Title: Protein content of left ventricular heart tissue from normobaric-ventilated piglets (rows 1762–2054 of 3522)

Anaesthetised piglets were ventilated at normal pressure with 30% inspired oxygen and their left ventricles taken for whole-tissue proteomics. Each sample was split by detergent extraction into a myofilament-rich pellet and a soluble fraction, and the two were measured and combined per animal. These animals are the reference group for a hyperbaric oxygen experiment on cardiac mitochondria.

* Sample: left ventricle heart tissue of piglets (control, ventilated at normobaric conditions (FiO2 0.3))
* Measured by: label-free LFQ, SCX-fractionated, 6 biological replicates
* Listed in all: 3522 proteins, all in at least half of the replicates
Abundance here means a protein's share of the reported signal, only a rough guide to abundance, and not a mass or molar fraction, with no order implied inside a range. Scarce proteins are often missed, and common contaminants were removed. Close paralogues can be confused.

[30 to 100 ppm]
A0A286ZL26 (Ribosomal protein L19); A0A286ZP11 (deleted); A0A286ZQ14 (deleted); A0A286ZWU9 (deleted); A0A287AKQ5 (deleted); A0A287B2K8 (deleted); A0A287B2P9 (deleted); A0A287BBY0 (deleted); A0A287BG81 (deleted); A0A287BHC5 (Serpin domain-containing protein); A0A287BST0 (deleted); A0A480JTD7 (Small ribosomal subunit protein bS16m (28S ribosomal protein S16, mitochondrial)); A0A481BA38 (Lysophospholipid acyltransferase 5); A0A5G2QCL1 (Complement C4A (Rodgers blood group)); A0A5G2QQR6 (deleted); A0A5G2QRW7 (deleted).
A0A5G2R305 (deleted); AARS2 (Alanine--tRNA ligase (EC 6.1.1.7)); ACTL6A (Actin like 6A); ADA (Adenosine deaminase (EC 3.5.4.4) (Adenosine aminohydrolase)); ADRM1 (ADRM1 26S proteasome ubiquitin receptor); AFDN (Afadin, adherens junction formation factor); AGK (Acylglycerol kinase, mitochondrial (EC 2.7.1.107) (EC 2.7.1.138) (EC 2.7.1.94) (Multiple substrate lipid kinase)); ALDH1A1 (Aldehyde dehydrogenase 1 family member A1); ALYREF (Aly/REF export factor); AMT (Aminomethyltransferase); AP1B1 (AP complex subunit beta); ApoN (Ovarian and testicular apolipoprotein N); ARF6 (ADP-ribosylation factor 6); ARMCX3 (Armadillo repeat containing X-linked 3 (Armadillo repeat-containing X-linked protein 3)); ARMT1 (Sugar phosphate phosphatase (EC 2.1.1.-) (EC 3.1.3.-)); ARPC1A (Actin-related protein 2/3 complex subunit).
ARPC1B (Actin-related protein 2/3 complex subunit); ASAH1 (N-acylsphingosine amidohydrolase 1); ATP6V1C1 (V-type proton ATPase subunit C); ATP6V1F (V-type proton ATPase subunit F); ATPAF2 (ATP synthase mitochondrial F1 complex assembly factor 2); BAG6 (Large proline-rich protein BAG6); BAK1 (BCL2 antagonist/killer 1 (Bcl-2 homologous antagonist/killer)); BGN (Biglycan); BOLA1 (BolA family member 1); BOLA2B (BolA-like protein 2); BRCC3 (Lys-63-specific deubiquitinase (EC 3.4.19.-)); CAB39 (Calcium-binding protein 39); CC2D1A (Coiled-coil and C2 domain containing 1A); CD81 (Tetraspanin); CFDP1 (Craniofacial development protein 1 (Bucentaur)); CFI (Complement factor I).
CLEC16A (C-type lectin domain containing 16A); CLIC2 (Chloride intracellular channel protein); CLUH (Clustered mitochondria protein homolog); COPA (Coatomer subunit alpha); COPB1 (Coatomer subunit beta); COQ10B (Coenzyme Q10B); CORO1A (Coronin); CORO1B (Coronin); CORO6 (Coronin); CTF1 (Cardiotrophin 1); CTTN (Cortactin); CXADR (CXADR Ig-like cell adhesion molecule); DLG1 (Discs large MAGUK scaffold protein 1 (Disks large homolog 1 isoform X1)); DNAJC10 (DnaJ homolog subfamily C member 10); DPT (Dermatopontin); DR1 (Protein Dr1 (Down-regulator of transcription 1) (Negative cofactor 2-beta)).
ECHDC1 (Ethylmalonyl-CoA decarboxylase 1 (Ethylmalonyl-CoA decarboxylase isoform X1)); EIF3D (Eukaryotic translation initiation factor 3 subunit D (eIF3d) (Eukaryotic translation initiation factor 3 subunit 7) (eIF-3-zeta)); EIF4G2 (Eukaryotic translation initiation factor 4 gamma 2); EIF6 (Eukaryotic translation initiation factor 6 (eIF-6)); EMC1 (ER membrane protein complex subunit 1); ENG (Endoglin); EPB41L1 (Erythrocyte membrane protein band 4.1 like 1); EPN1 (Epsin 1); ERMP1 (Endoplasmic reticulum metallopeptidase 1); F1RTR6 (6-phosphofructo-2-kinase/fructose-2, 6-bisphosphatase 2 isoform X1); F1RVX2 (deleted); F1S4V8 (deleted); F1S8U4 (Large ribosomal subunit protein mL43); FKBP5 (peptidylprolyl isomerase (EC 5.2.1.8)); FKBP9 (peptidylprolyl isomerase (EC 5.2.1.8)); FLOT1 (Flotillin-1).
GALT (Galactose-1-phosphate uridylyltransferase (EC 2.7.7.12)); GFM1 (Elongation factor G, mitochondrial (EF-Gmt) (Elongation factor G 1, mitochondrial) (mEF-G 1) (Elongation factor G1)); GGA1 (Golgi associated, gamma adaptin ear containing, ARF binding protein 1); GNA11 (Guanine nucleotide-binding protein subunit alpha-11); GNL1 (G protein nucleolar 1 (putative)); GOLGA4 (Golgin A4); GON7 (EKC/KEOPS complex subunit GON7); GSR (Glutathione-disulfide reductase); GUK1 (Guanylate kinase); HDGFL2 (HDGF like 2); HIF1AN (Hypoxia inducible factor 1 subunit alpha inhibitor); HNRNPR (Heterogeneous nuclear ribonucleoprotein R isoform X2); HRAS (GTPase HRas isoform 1 (HRas proto-onco, GTPase)); HSCB (HscB mitochondrial iron-sulfur cluster cochaperone (Iron-sulfur cluster co-chaperone protein HscB, mitochondrial isoform 1)); HSD17B12 (Hydroxysteroid 17-beta dehydrogenase 12 (Very-long-chain 3-oxoacyl-CoA reductase)); HSPBP1 (HSPA (Hsp70) binding protein 1).
HTRA2 (HtrA serine peptidase 2); HUWE1 (HECT-type E3 ubiquitin transferase (EC 2.3.2.26)); I3L995 (deleted); I3LQZ7 (Splicing factor 3A subunit 1); IRGQ (Immunity related GTPase Q); KHSRP (KH-type splicing regulatory protein); KIF1B (Kinesin family member 1B); KTN1 (Kinectin 1 (Kinectin isoform X7)); L3HYPDH (trans-L-3-hydroxyproline dehydratase (EC 4.2.1.77)); LGALS3BP (Galectin-3-binding protein (Lectin galactoside-binding soluble 3-binding protein)); LHPP (Phospholysine phosphohistidine inorganic pyrophosphate phosphatase (Phospholysine phosphohistidine inorganic pyrophosphate phosphatase isoform 1)); LMAN2 (Lectin, mannose binding 2); LMNB2 (Lamin B2); LNPEP (Leucyl and cystinyl aminopeptidase); LOC100522401 (FAM21/CAPZIP domain-containing protein); LOC100738684 (Malignant T-cell-amplified sequence).
MAGOH (Mago homolog, exon junction complex subunit); MAOA (Amine oxidase [flavin-containing] A); MAP2K1 (Mitogen-activated protein kinase kinase 1); MAP3K20 (Mitogen-activated protein kinase kinase kinase 20); MAPKAPK2 (non-specific serine/threonine protein kinase (EC 2.7.11.1)); MEMO1 (Protein MEMO1 (Mediator of ErbB2-driven cell motility 1)); MESD (LRP chaperone MESD (LDLR chaperone MESD) (Mesoderm development candidate 2) (Mesoderm development protein)); MICOS10 (MICOS complex subunit MIC10); MIEN1 (Migration and invasion enhancer 1); MMS19 (MMS19 nucleotide excision repair protein); MOBKL3 (MOB-like protein phocein); MRPL11 (Mitochondrial ribosomal protein L11); MRPS24 (28S ribosomal protein S24, mitochondrial (Mitochondrial ribosomal protein S24)); MRPS25 (Small ribosomal subunit protein mS25 (28S ribosomal protein S25, mitochondrial)); MYLK3 (Myosin light chain kinase 3); MYO18A (Myosin XVIIIA).
NANS (N-acetylneuraminate synthase); NAPG (NSF attachment protein gamma); NDUFAF3 (NADH dehydrogenase [ubiquinone] 1 alpha subcomplex assembly factor 3); NIT1 (Nitrilase 1); NLN (Neurolysin, mitochondrial); NOLC1 (Nucleolar and coiled-body phosphoprotein 1); NUBPL (NUBP iron-sulfur cluster assembly factor, mitochondrial); NUDT2 (Bis(5'-nucleosyl)-tetraphosphatase [asymmetrical]); OAS2 (2'-5' oligoadenylate synthase (EC 2.7.7.84)); OGT (UDP-N-acetylglucosamine--peptide N-acetylglucosaminyltransferase 110 kDa subunit); OSBP (Oxysterol-binding protein); PALM2AKAP2 (PALM2-AKAP2 fusion); PHKA1 (Phosphorylase b kinase regulatory subunit); PHLDB1 (Pleckstrin homology like domain family B member 1); PITHD1 (PITH domain containing 1); PLA2G7 (Platelet-activating factor acetylhydrolase (EC 3.1.1.47)).
PLG (Plasminogen); PLIN2 (Perilipin-2); PNPO (pyridoxal 5'-phosphate synthase (EC 1.4.3.5)); PPIL1 (Peptidyl-prolyl cis-trans isomerase (PPIase) (EC 5.2.1.8)); PPM1F (Protein phosphatase, Mg2+/Mn2+ dependent 1F); PPP1R12A (Protein phosphatase 1 regulatory subunit); PPP1R1A (Protein phosphatase 1 regulatory inhibitor subunit 1A); PPP1R3A (Protein phosphatase 1 regulatory subunit 3A); PPP2R5E (Serine/threonine-protein phosphatase 2A 56 kDa regulatory subunit); PPT1 (Palmitoyl-protein thioesterase 1); PREB (Prolactin regulatory element-binding protein (Mammalian guanine nucleotide exchange factor mSec12)); PRMT1 (Protein arginine methyltransferase 1); PRPF8 (Pre-mRNA processing factor 8); PRPS1 (Phosphoribosyl pyrophosphate synthetase 1); PRPSAP2 (Phosphoribosyl pyrophosphate synthetase associated protein 2); PSMG1 (Proteasome assembly chaperone 1).
PSPC1 (Paraspeckle component 1); PTMA (Prothymosin alpha); PTS (6-pyruvoyl tetrahydrobiopterin synthase (PTP synthase) (PTPS) (EC 4.2.3.12)); PYM1 (PYM homolog 1, exon junction complex associated factor); RAB5C (RAB5C, member RAS onco family); RAP1A (small monomeric GTPase (EC 3.6.5.2)); RBBP4 (Histone-binding protein RBBP4 (RB binding protein 4, chromatin remodeling factor)); RBM3 (RNA binding motif protein 3); RBMX (RBMX like 1 (RNA binding motif protein X-linked) (RNA-binding motif protein, X chromosome isoform 1)); RCN2 (Reticulocalbin 2); RFTN1 (Raftlin, lipid raft linker 1); RHEB (Ras homolog, mTORC1 binding); RILPL1 (RILP-like protein 1 isoform 1 (Rab interacting lysosomal protein like 1)); RNF114 (E3 ubiquitin-protein ligase RNF114); RNF123 (RING-type E3 ubiquitin transferase (EC 2.3.2.27)); RPL3 (Large ribosomal subunit protein uL3).
RPS28 (Small ribosomal subunit protein eS28); RRAGA (Ras-related GTP-binding protein); SCAMP3 (Secretory carrier-associated membrane protein (Secretory carrier membrane protein)); SDHD (Succinate dehydrogenase [ubiquinone] cytochrome b small subunit, mitochondrial); SEC22B (SEC22 homolog B, vesicle trafficking protein); SELENOF (Selenoprotein F); SELENOO (Selenoprotein O); SEPTIN10 (Septin); SEPTIN11 (Septin); SLC4A1 (Anion exchange protein); SMTNL2 (Smoothelin like 2); SNAPIN (SNARE-associated protein Snapin (Biogenesis of lysosome-related organelles complex 1 subunit 7)); SNCG (Gamma-synuclein); SRPRB (Signal recognition particle receptor subunit beta); SSB (Lupus La protein (Small RNA binding exonuclease protection factor La)); STRN (Striatin (Striatin isoform X1)).
STX12 (Syntaxin 12); TECRL (Trans-2,3-enoyl-CoA reductase-like); TERB1 (NEDD8-activating enzyme E1 regulatory subunit); TFB1M (rRNA adenine N(6)-methyltransferase (EC 2.1.1.-)); TMED7 (Transmembrane emp24 domain-containing protein 7 (Transmembrane p24 trafficking protein 7)); TMEM177 (Transmembrane protein 177); TMEM38A (Transmembrane protein 38A (Trimeric intracellular cation channel type A)); TMLHE (Trimethyllysine dioxygenase, mitochondrial); TNPO1 (Transportin 1); TOMM7 (Mitochondrial import receptor subunit TOM7 homolog); TSN (Translin (Component 3 of promoter of RISC)); UBA3 (NEDD8-activating enzyme E1 catalytic subunit (EC 6.2.1.64)); UBE2I (UBC core domain-containing protein); UBE3A (Ubiquitin-protein ligase E3A (EC 2.3.2.26)); UBXN4 (UBX domain protein 4); UCHL5 (Ubiquitin carboxyl-terminal hydrolase isozyme L5).
UQCC2 (Ubiquinol-cytochrome-c reductase complex assembly factor 2 (Mitochondrial nucleoid factor 1) (Mitochondrial protein M19)); VASP (Vasodilator stimulated phosphoprotein); VLDLR (Very low density lipoprotein receptor (Very low-density lipoprotein receptor isoform d)); VPS13A (Vacuolar protein sorting 13 homolog A); VPS29 (Vacuolar protein sorting-associated protein 29 (Vesicle protein sorting 29)); VPS35L (VPS35 endosomal protein-sorting factor-like); WARS1 (Tryptophan--tRNA ligase, cytoplasmic (EC 6.1.1.2) (Tryptophanyl-tRNA synthetase)); ZNFX1 (Zinc finger NFX1-type containing 1).

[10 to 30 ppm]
A0A287AST1 (deleted); A0A5G2QWG8 (deleted); ABCE1 (ATP binding cassette subfamily E member 1 (ATP-binding cassette sub-family E member 1) (ATP-binding cassette, sub-family E (OABP), member 1)); ABRAXAS2 (Abraxas 2, BRISC complex subunit); ACLY (ATP-citrate synthase (EC 2.3.3.8) (ATP-citrate (pro-S-)-lyase) (Citrate cleavage enzyme)); AIF1 (Allograft inflammatory factor 1); ANP32E (Acidic leucine-rich nuclear phosphoprotein 32 family member); AP2M1 (AP-2 complex subunit mu); AUH (AU RNA binding methylglutaconyl-CoA hydratase); BABAM2 (BRISC and BRCA1-A complex member 2); BNIP3 (BCL2 interacting protein 3); C2H11orf68 (Chromosome 2 C11orf68 homolog (UPF0696 protein C11orf68 isoform 2)); COPB2 (Coatomer subunit beta'); COPG1 (Coatomer subunit gamma); DAXX (Death domain-associated protein 6 (Daxx)); DDX17 (RNA helicase (EC 3.6.4.13)); DPP7 (Dipeptidyl peptidase 7); DRAP1 (DR1 associated protein 1); DST (Dystonin); DYNC1LI1 (Dynein light intermediate chain); EIF2S2 (Eukaryotic translation initiation factor 2 subunit beta); EIF3K (Eukaryotic translation initiation factor 3 subunit K (eIF3k) (Eukaryotic translation initiation factor 3 subunit 12) (eIF-3 p25)); EIF3L (Eukaryotic translation initiation factor 3 subunit L); ERAP1 (Aminopeptidase (EC 3.4.11.-)); EXOC1 (Exocyst complex component 1); F1RKL8 (deleted); F1SPY2 (deleted); FAM107B (ARMET N-terminal domain-containing protein); FGF1 (Fibroblast growth factor 1).
FLAD1 (FAD synthase (EC 2.7.7.2) (FAD pyrophosphorylase) (FMN adenylyltransferase) (Flavin adenine dinucleotide synthase)); FXR2 (FMR1 autosomal homolog 2); GAP43 (Growth associated protein 43); GARS1 (Glycine--tRNA ligase (EC 6.1.1.14) (Diadenosine tetraphosphate synthetase)); GMPPA (Mannose-1-phosphate guanylyltransferase regulatory subunit alpha); GOLGB1 (Golgin B1); HDDC2 (5'-deoxynucleotidase HDDC2 (EC 3.1.3.89) (HD domain-containing protein 2)); HDHD2 (Haloacid dehalogenase like hydrolase domain containing 2); HNRNPH2 (Heterogeneous nuclear ribonucleoprotein H2); I3LPB8 (deleted); ILVBL (2-hydroxyacyl-CoA lyase 2 (Acetolactate synthase-like protein) (IlvB-like protein)); ISCU (Iron-sulfur cluster assembly enzyme); ITGA1 (Integrin subunit alpha 1); JPH1 (Junctophilin); LCA5 (Lebercilin LCA5); LCLAT1 (Lysocardiolipin acyltransferase 1); LIAS (Lipoyl synthase, mitochondrial (EC 2.8.1.8) (Lipoate synthase) (LS) (Lip-syn) (Lipoic acid synthase)); LTBP4 (Latent transforming growth factor beta binding protein 4); MRPL17 (Large ribosomal subunit protein bL17m (39S ribosomal protein L17, mitochondrial)); MRPL49 (Large ribosomal subunit protein mL49 (39S ribosomal protein L49, mitochondrial)); MRPS17 (28S ribosomal protein S17, mitochondrial); OPLAH (5-oxoprolinase, ATP-hydrolysing); OSGEP (N(6)-L-threonylcarbamoyladenine synthase (EC 2.3.1.234) (N6-L-threonylcarbamoyladenine synthase)); PCYT1A (choline-phosphate cytidylyltransferase (EC 2.7.7.15)); PHYH (phytanoyl-CoA dioxygenase (EC 1.14.11.18) (Phytanic acid oxidase) (Phytanoyl-CoA alpha-hydroxylase)); PODXL (Podocalyxin (Podocalyxin-like protein 1)); PRPF19 (Pre-mRNA-processing factor 19 (EC 2.3.2.27)); PSMD7 (Proteasome 26S subunit, non-ATPase 7); PTPN11 (protein-tyrosine-phosphatase (EC 3.1.3.48)).
RANGRF (RAN guanine nucleotide release factor (Ran guanine nucleotide release factor isoform A)); RDH11 (Retinol dehydrogenase 11); RGN (Regucalcin); RPRD1B (Regulation of nuclear pre-mRNA domain-containing protein); SEC31A (SEC31 homolog A, COPII coat complex component); SH3GLB2 (Endophilin-B2 isoform X11 (Endophilin-B2 isoform b) (SH3 domain containing GRB2 like, endophilin B2)); SMU1 (WD40 repeat-containing protein SMU1 (Smu-1 suppressor of mec-8 and unc-52 protein homolog)); SND1 (Staphylococcal nuclease domain-containing protein (EC 3.1.31.1)); SRRM2 (Serine/arginine repetitive matrix 2); TARS1 (threonine--tRNA ligase (EC 6.1.1.3) (Threonyl-tRNA synthetase)); TBCD (Tubulin-specific chaperone D); THNSL1 (Threonine synthase-like 1 (Threonine synthase-like 1 isoform X1)); THNSL2 (Threonine synthase like 2); THUMPD1 (THUMP domain containing 1 (THUMP domain-containing protein 1)); TXNDC12 (Thioredoxin domain-containing protein 12 (EC 1.8.4.2)); VARS2 (Valine--tRNA ligase, mitochondrial); VPS28 (Vacuolar protein sorting-associated protein 28 homolog); VWA1 (von Willebrand factor A domain containing 1 (von Willebrand factor A domain-containing protein 1 isoform 1)); WDR82 (WD repeat domain 82).